## Syn1 (Synapsin-1), Mus musculus

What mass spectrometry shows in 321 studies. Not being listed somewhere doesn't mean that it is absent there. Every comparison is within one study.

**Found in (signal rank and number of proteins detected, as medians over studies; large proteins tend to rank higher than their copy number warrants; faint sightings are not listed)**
• prefrontal cortex | rank 22 of 5600 (4 studies, 11 to 37)
• midbrain | rank 21 of 5100 (1 study)
• thalamus | rank 32 of 5200 (2 studies, 29 to 34)
• hippocampus | rank 32 of 4000 (47 studies, middle half 25 to 46)
• cortex | rank 26 of 2500 (5 studies, 7 to 49)
• cerebral cortex | rank 36 of 4400 (16 studies, middle half 29 to 82)
• motor cortex | rank 27 of 2100 (1 study)
• medial prefrontal cortex | rank 30 of 2400 (1 study)
• striatum | rank 43 of 4700 (11 studies, middle half 24 to 46)
• frontal cortex | rank 41 of 4200 (3 studies, 18 to 77)
• corpus callosum | rank 45 of 5100 (2 studies, 39 to 51)
• brain | rank 43 of 4300 (47 studies, middle half 27 to 77)
• caudate putamen | rank 28 of 1500 (1 study)
• olfactory bulb | rank 46 of 3600 (3 studies, 11 to 53)
• nucleus accumbens | rank 32 of 1700 (4 studies, 23 to 78)
• mixed forebrain culture | rank 45 of 3300 (1 study)
• cultured hippocampal neurons | rank 54 of 4400 (1 study)
• dentate gyrus | rank 50 of 3800 (2 studies, 44 to 57)
• ventral tegmental area | rank 55 of 3200 (1 study)
• medial forebrain bundle | rank 38 of 1500 (1 study)
• Purkinje cells | rank 60 of 2600 (1 study)
• hypothalamus | rank 70 of 3600 (10 studies, middle half 61 to 80)
• ventral mesencephalon | rank 47 of 1500 (1 study)
• hippocampal neurons | rank 100 of 7300 (2 studies, 47 to 160)
• brainstem | rank 92 of 5000 (2 studies, 90 to 95)
• hippocampal CA pyramidal cell layer | rank 82 of 3800 (1 study)
• primary neurons | rank 100 of 5000 (2 studies, 99 to 100)
• spinal cord | rank 98 of 3300 (6 studies, 65 to 150)
• forebrain | rank 120 of 4700 (2 studies, 29 to 210)
• cerebellum | rank 110 of 3400 (13 studies, middle half 85 to 150)
• dentate gyrus granule cell layer | rank 140 of 3700 (1 study)
• hippocampal slice culture | rank 110 of 1800 (1 study)
• cortical neurons | rank 200 of 4900 (9 studies, middle half 160 to 420)
• cortico-hippocampal neurons | rank 200 of 3800 (1 study)
• retina | rank 280 of 3800 (14 studies, middle half 190 to 420)
• suprachiasmatic nucleus | rank 190 of 1500 (1 study)
• hippocampal graft (Homo sapiens with Mus musculus) | rank 450 of 7600 (1 study)
• neural retina | rank 420 of 6200 (2 studies, 370 to 480)
• circle of Willis | rank 360 of 4000 (1 study)
• cortical neurons (Mus musculus with West Nile virus) | rank 610 of 4800 (1 study)
• somatosensory cortex | rank 160 of 250 (1 study)
• cerebral microvessels | rank 500 of 2300 (1 study)
• astrocytes | rank 870 of 6200 (1 study)
• peripheral nerve | rank 630 of 2900 (1 study)
• forebrain excitatory neurons | rank 910 of 4700 (1 study)
• inhibitory forebrain neurons | rank 820 of 3800 (1 study)
• cerebrospinal fluid | rank 500 of 1300 (2 studies, 390 to 610)
• MIN6 cells | rank 1200 of 5600 (2 studies, 610 to 1900)
• large intestine | rank 1500 of 7300 (1 study)
• dorsal root ganglion | rank 1800 of 7600 (2 studies, 930 to 2600)
• lung tumor | rank 1600 of 4400 (1 study)
• embryonic cerebral cortex | rank 1900 of 6200 (2 studies, 1700 to 2100)
• pancreatic islets | rank 1900 of 5900 (5 studies, 1100 to 2600)
• sciatic nerve | rank 1900 of 5800 (4 studies, 600 to 2700)
• Neuro-2a cells | rank 2200 of 6900 (3 studies, 1100 to 2300)
• embryo head | rank 2300 of 7400 (1 study)
• neuroblastoma tumor | rank 2400 of 8200 (2 studies, 1900 to 3000)
• microglia | rank 2200 of 6100 (8 studies, middle half 1700 to 2400)
• pelvis | rank 2300 of 6100 (1 study)
• Pfa1 cells | rank 2000 of 4100 (1 study)
• femur | rank 2500 of 6200 (1 study)
• forearm bone | rank 2500 of 6400 (1 study)
• subcutaneous white adipose tissue | rank 2600 of 7100 (2 studies, 2500 to 2800)
• stomach | rank 2700 of 7400 (2 studies, 2100 to 3400)
• NSC-34 cells | rank 2600 of 6300 (1 study)
• ML-1 cells | rank 3000 of 7000 (1 study)
• brain endothelial cells | rank 2700 of 5500 (3 studies, 800 to 3200)
• cortical cultures (Mus musculus with Human alphaherpesvirus 1) | rank 2400 of 4100 (1 study)
• cortical cultures | rank 2400 of 4200 (1 study)
• spinal cord stem cell cultures | rank 2700 of 4900 (1 study)
• right atrium | rank 2900 of 5500 (2 studies, 2300 to 3500)
• intestine | rank 3500 of 8000 (1 study)
• skeletal muscle | rank 2700 of 4600 (1 study)
• BMA3.1A7 cells | rank 3000 of 5500 (1 study)
• cortical astrocytes | rank 3400 of 6500 (1 study)
• muscle stem cells | rank 3600 of 6900 (1 study)
• pluripotent stem cells | rank 3700 of 7000 (1 study)
• subcutaneous adipose tissue | rank 4300 of 8700 (1 study)
• brown adipose tissue | rank 3600 of 6100 (3 studies, 1200 to 4100)
• primary myoblasts | rank 3500 of 6000 (1 study)
• mast cells | rank 3700 of 6600 (1 study)
• colon | rank 4200 of 8200 (4 studies, 2800 to 4900)
• bone marrow-derived macrophages | rank 3900 of 7000 (2 studies)
• neocortex | rank 3400 of 5100 (1 study)
• spinal cord macrophages | rank 4400 of 8400 (1 study)
• spinal cord neural stem cells | rank 3600 of 5400 (1 study)
• LLC cells | rank 3600 of 5500 (1 study)
• visceral adipose tissue | rank 4800 of 8700 (1 study)
• proximal colon | rank 4000 of 5900 (1 study)
• E0771 cells | rank 4000 of 6000 (1 study)
• C2C12 cells | rank 4600 of 7200 (1 study)
• BV-2 cells | rank 5600 of 8100 (1 study)
• glomeruli | rank 6800 of 9700 (1 study)

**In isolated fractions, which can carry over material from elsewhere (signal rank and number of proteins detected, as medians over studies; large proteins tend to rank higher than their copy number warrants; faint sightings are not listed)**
• cerebral cortex, synaptoneurosomes | rank 22 of 5500 (2 studies, 21 to 22)
• brain, synaptoneurosomes | rank 19 of 4300 (1 study)
• cerebral cortex, synaptic fraction | rank 12 of 1700 (1 study)
• striatum, synaptosomes | rank 22 of 4300 (2 studies, 3 to 41)
• hippocampus, FACS-sorted mossy fiber synaptosomes | rank 18 of 2400 (1 study)
• cerebral cortex, synaptosomes | rank 28 of 4800 (3 studies, 10 to 46)
• synaptosomes | rank 22 of 2300 (2 studies, 19 to 26)
• hippocampus, synaptic membranes | rank 26 of 2900 (1 study)
• hippocampus, synaptosomes | rank 32 of 3900 (6 studies, 20 to 50)
• brain, membranes | rank 32 of 3700 (4 studies, 11 to 41)
• brain, synaptosomes | rank 27 of 1800 (1 study)
• striatum synaptosomes, synaptosomes | rank 33 of 2500 (1 study)
• brain, synaptic vesicles | rank 38 of 3100 (1 study)
• hippocampus, P2 membrane fraction | rank 37 of 2900 (1 study)
• cerebral cortex, cytosol | rank 66 of 8200 (1 study)
• prefrontal cortex, synaptic membranes | rank 42 of 3100 (1 study)
• hippocampus, cytosol | rank 68 of 7800 (1 study)
• brain, mitochondria | rank 38 of 2400 (3 studies, 38 to 260)
• striatum, synaptic membranes | rank 44 of 2700 (2 studies, 37 to 51)
• inferior colliculus, synaptosome-enriched P2 fraction | rank 64 of 4700 (1 study)
• cerebral cortex, synaptic membranes | rank 32 of 1100 (1 study)
• forebrain, integral membranes | rank 46 of 1900 (1 study)
• striatum, synaptic mitochondria | rank 34 of 1000 (1 study)
• cerebellum, synaptic membranes | rank 61 of 3000 (1 study)
• striatum, crude synaptosomes | rank 33 of 830 (1 study)
• hippocampus, plaque penumbra 2 | rank 26 of 440 (1 study)
• hippocampus, soluble fraction | rank 49 of 1500 (1 study)
• cortical neuron neurites, neurites | rank 99 of 4500 (1 study)
• hippocampus, autophagic vesicles | rank 65 of 1800 (1 study)
• hippocampus, plaque penumbra 1 | rank 29 of 360 (1 study)
• hippocampus, senile plaques | rank 26 of 250 (1 study)
• striatum, extracellular vesicles | rank 59 of 790 (1 study)
• cerebellar neurons, axons | rank 79 of 1100 (1 study)
• brain and spinal cord, myelin | rank 170 of 4400 (1 study)
• cortical neurons, axons | rank 95 of 1100 (1 study)
• brain, nucleus | rank 110 of 1600 (2 studies, 28 to 200)
• brain, extracellular vesicles | rank 110 of 1300 (5 studies, 86 to 290)
• cortical neuron soma, soma | rank 260 of 5800 (1 study)
• retina, membranes | rank 290 of 4200 (1 study)
• brain, myelin | rank 130 of 840 (4 studies, 92 to 160)
• spinal cord, insoluble fraction | rank 310 of 3800 (1 study)
• brain, amyloid plaques | rank 150 of 610 (1 study)
• frontal cortex, synaptosomes | rank 490 of 3100 (1 study)
• brain, pericentric heterochromatin | rank 470 of 2800 (1 study)
• cortical neurons, membranes | rank 500 of 1900 (1 study)
• bone marrow-derived dendritic cells, phagosomes | rank 620 of 2300 (1 study)

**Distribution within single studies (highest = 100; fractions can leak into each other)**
• telencephalon 100, cerebellum 58, lung 17, skeletal muscle 16, down to liver 12
• brain 100, liver 6, kidney 5
• brain 100, liver 9, kidney 8
• brain 100, large intestine 2, stomach 1, heart 1, down to lung 1

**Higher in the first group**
• Compound 27 Elovl1 inhibitor (5 days) vs vehicle — cytoplasmic fraction of bone marrow cells from INR leukemic mice co-cultured with bone marrow endothelial cells — 2-fold (n=3)
• Compound 27 Elovl1 inhibitor (7 days) vs vehicle — membrane fraction of bone marrow cells from INR leukemic mice co-cultured with bone marrow endothelial cells — 2.9-fold (n=3)
• 4 weeks vs 1 week of age — brain of C57BL/6J mice — 4.7-fold (n=9)
• 3 months vs 1 month old, wild type — crude synaptic vesicle fraction from brains of mice — 1.5-fold (n=3)
• D-alpha-hydroxybutyrate vs control — activated CD8+ T cells isolated from spleen and lymph nodes of mice — quantified only in DAHB (n=3)
• A30P alpha-synuclein transgenic vs wild type, at 18 months of age — cerebrospinal fluid of mice — 8.7-fold (n=6)
• 18 months vs 3 months of age, A30P transgenic — cerebrospinal fluid of mice — 8.2-fold (n=6)
• treated vs untreated — distal colon of mice — 1.5-fold (n=8)
• LPS (24 h) vs untreated, in wild type cells — immortalized adult-derived mouse microglial (IMG) cells — 1.6-fold (n=3)
• CDAHFD vs regular chow — liver of mice — 1.8-fold (n=6)
• IgE and IL-33 vs untreated — cultured primary mouse mast cells — 3.1-fold (n=4)
• E15.5 vs E14 — neocortex lysate of CD-1 mice — 3.5-fold (n=3)
• P0 vs E17 — neocortex lysate of CD-1 mice — 1.8-fold (n=3)
• anoxia vs normoxia, both in soft collagen matrix — NIH 3T3 mouse fibroblasts embedded in 3D collagen type I matrices — 1.7-fold (n=3)
• spared nerve injury vs sham surgery, 7 days after — sciatic nerve of 12-week-old female mice — 1.6-fold (n=6)
• spared nerve injury vs sham surgery, 7 days after — sciatic nerve of 4-week-old female mice — 1.6-fold (n=6)
• spared nerve injury vs sham surgery, 7 days after — sciatic nerve of 4-week-old male mice — 1.9-fold (n=6)

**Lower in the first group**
• Zbed6 knockout vs wild type — C2C12 mouse myoblast cells — 1.9-fold
• T-cadherin siRNA vs control siRNA — C2C12 mouse myotubes — 1.5-fold (n=4)
• CYLD-deficient vs wild-type, day 4 of reprogramming — mouse embryonic fibroblasts and early iPSC colonies during reprogramming with Yamanaka factors — quantified only in WT day 4 (n=3)
• heterozygous Chchd10 mutant knock-in vs wild type — heart tissue of mice — 1.4-fold (n=4)
• IL-4 vs untreated — cultured primary mouse mast cells — 2.3-fold (n=4)
• IgE and IL-4 vs untreated — cultured primary mouse mast cells — 1.5-fold (n=4)
• Mfn2 knockout vs control, at 8 weeks — YFP-high sorted Purkinje neurons of mice — 1.7-fold (n=3)
• glutamatergic neuron-specific Fbxo7 knockout vs wild type — synaptic membrane fraction from striatum of mice — 1.6-fold (n=3)

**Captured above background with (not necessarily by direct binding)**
• anti-gephyrin antibody 3B11 pull-down vs control IgG pull-down — pull-downs with anti-gephyrin or control binders from cortex and hippocampus lysates of adult C57BL/6J mice vs pull-downs with control IgG from cortex and hippocampus lysates of adult C57BL/6J mice — 3.6-fold (n=3, technical repeats)
• Advillin-Cre TurboID vs Cre-negative control, both given biotin water — streptavidin pull-downs from plantar paw skin of adult mice fed biotin water — quantified only in TurboID peripheral terminals (n=9)
• APEX2 labeling vs APEX2-negative control — streptavidin pull-downs from striatum of adult mice with APEX2 expressed in dopaminergic neurons — 8.3-fold (n=4)
• inceptor antibody IP vs isotype control IP — anti-inceptor immunoprecipitates from testis of adult wild-type mice vs anti-IgG isotype control immunoprecipitates from testis of adult wild-type mice — 13-fold (n=6)

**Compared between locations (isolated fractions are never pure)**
• MDVs vs parental mitochondria, PINK1 wild-type — Mus musculus brain — 10-fold lower (n=3)
• MDVs vs parental mitochondria, PINK1 knockout — Mus musculus brain — 7.1-fold lower (n=3)
• brain capillary fraction vs whole brain lysate — Mus musculus — 3.4-fold lower (n=4)
• isolated brain endothelial cells vs full brain tissue — Mus musculus — 67-fold lower (n=4)
• cerebellum vs hippocampus, males — Mus musculus synaptic membranes — 1.6-fold lower (n=4)
• GFP-positive interneurons vs GFP-negative cells, both from sham mice — Mus musculus — 2.6-fold higher (n=6)
• GFP-positive interneurons vs GFP-negative cells, both sham — Mus musculus — 4.5-fold higher (n=6)
• kidney vs brain — Mus musculus — 18-fold lower (n=2)
• kidney vs brain — Mus musculus — 13-fold lower (n=2)
• liver vs brain — Mus musculus — 16-fold lower (n=2)
• liver vs brain — Mus musculus — 11-fold lower (n=2)
• right atrium vs right ventricle — heart tissue of mice — 2-fold higher (n=3)
• telencephalon vs cerebellum — Mus musculus — 1.7-fold higher (n=4)

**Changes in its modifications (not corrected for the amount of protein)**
• S39 phosphorylation (O88935): high KCl (56 mM, 5 min) vs low KCl (5.6 mM, 5 min) — cultured hippocampal neurons from mouse embryos (DIV21) — 1.4-fold lower (n=4)
• S427 phosphorylation (O88935): P301S (PS19) tauopathy model vs wild type — brain (anterior left hemisphere) of mice — 1.6-fold higher (n=4)
• S427 phosphorylation (O88935): high KCl (56 mM, 5 min) vs low KCl (5.6 mM, 5 min) — cultured hippocampal neurons from mouse embryos (DIV21) — 1.6-fold lower (n=4)
• S427 phosphorylation (O88935): pilocarpine-induced status epilepticus vs mock treatment, both 4 h after, diazepam given to both — hippocampus of adult male C57BL/6N mice — 1.4-fold lower (n=4)
• S427 phosphorylation (O88935): full-length Fgfr2 overexpression vs GFP — mouse NMuMG mammary epithelial cells stably expressing the indicated construct — 1.5-fold higher (n=4)
• S427 phosphorylation (O88935): Fgfr2 lacking exon 18 overexpression vs GFP — mouse NMuMG mammary epithelial cells stably expressing the indicated construct — 1.9-fold higher (n=4)
• S432 phosphorylation (O88935): low dose SKF vs vehicle — striatum of mice — 4.4-fold lower (n=4)
• S434 phosphorylation (O88935): low dose SKF vs vehicle — striatum of mice — 6.3-fold lower (n=4)
• S438 phosphorylation (O88935): 1-NM-PP1 vs DMSO pretreatment, both with 4OHT induction — Erk1-knockout, Erk2-null mouse embryonic stem cells expressing analogue-sensitive Erk2 Q103A and inducible cRAF-ErT2 — 1.7-fold lower (n=3)
• S510 phosphorylation (O88935): Fgfr2 lacking exon 18 overexpression vs GFP — mouse NMuMG mammary epithelial cells stably expressing the indicated construct — quantified only in Fgfr2-dE18 (n=4)
• S510 phosphorylation (O88935): Fgfr2 lacking exon 18 vs full-length Fgfr2 — mouse NMuMG mammary epithelial cells stably expressing the indicated construct — quantified only in Fgfr2-dE18 (n=4)
• S551 phosphorylation (O88935): high KCl (56 mM, 5 min) vs low KCl (5.6 mM, 5 min) — cultured hippocampal neurons from mouse embryos (DIV21) — 1.9-fold lower (n=4)
• S551 phosphorylation (O88935): Fgfr2 lacking exon 18 overexpression vs GFP — mouse NMuMG mammary epithelial cells stably expressing the indicated construct — 2-fold higher (n=4)
• S553 phosphorylation (O88935): high KCl (56 mM, 5 min) vs low KCl (5.6 mM, 5 min) — cultured hippocampal neurons from mouse embryos (DIV21) — 1.6-fold lower (n=4)
• S568 phosphorylation (O88935): day 3 vs day 1 after plating, Erk1 R84H — mouse NIH3T3 cell clones stably expressing human Erk1 — 6.4-fold lower (n=3)
• S62 phosphorylation (O88935): 4OHT induction of cRAF-ErT2 (2 h) vs non-induced, both with DMSO — Erk1-knockout, Erk2-null mouse embryonic stem cells expressing analogue-sensitive Erk2 Q103A and inducible cRAF-ErT2 — 4.5-fold higher (n=3)
• S62 phosphorylation (O88935): 1-NM-PP1 vs DMSO pretreatment, both with 4OHT induction — Erk1-knockout, Erk2-null mouse embryonic stem cells expressing analogue-sensitive Erk2 Q103A and inducible cRAF-ErT2 — 3.2-fold lower (n=3)
• S62 phosphorylation (O88935): high KCl (56 mM, 5 min) vs low KCl (5.6 mM, 5 min) — cultured hippocampal neurons from mouse embryos (DIV21) — 1.6-fold lower (n=4)
• S666 phosphorylation (O88935): P301S (PS19) tauopathy model vs wild type — brain (anterior left hemisphere) of mice — 3.8-fold higher (n=4)
• S67 phosphorylation (O88935): P301S (PS19) tauopathy model vs wild type — brain (anterior left hemisphere) of mice — 2-fold higher (n=4)
• S67 phosphorylation (O88935): 4OHT induction of cRAF-ErT2 (2 h) vs non-induced, both with DMSO — Erk1-knockout, Erk2-null mouse embryonic stem cells expressing analogue-sensitive Erk2 Q103A and inducible cRAF-ErT2 — 4.1-fold higher (n=3)
• S67 phosphorylation (O88935): 1-NM-PP1 vs DMSO pretreatment, both with 4OHT induction — Erk1-knockout, Erk2-null mouse embryonic stem cells expressing analogue-sensitive Erk2 Q103A and inducible cRAF-ErT2 — 3-fold lower (n=3)
• S67 phosphorylation (O88935): high KCl (56 mM, 5 min) vs low KCl (5.6 mM, 5 min) — cultured hippocampal neurons from mouse embryos (DIV21) — 1.5-fold higher (n=4)
• S682 phosphorylation (O88935): high KCl (56 mM, 5 min) vs low KCl (5.6 mM, 5 min) — cultured hippocampal neurons from mouse embryos (DIV21) — 1.6-fold lower (n=4)
• S684 phosphorylation (O88935): P301S (PS19) tauopathy model vs wild type — brain (anterior left hemisphere) of mice — 4.6-fold higher (n=4)
• S684 phosphorylation (O88935): high KCl (56 mM, 5 min) vs low KCl (5.6 mM, 5 min) — cultured hippocampal neurons from mouse embryos (DIV21) — 1.6-fold lower (n=4)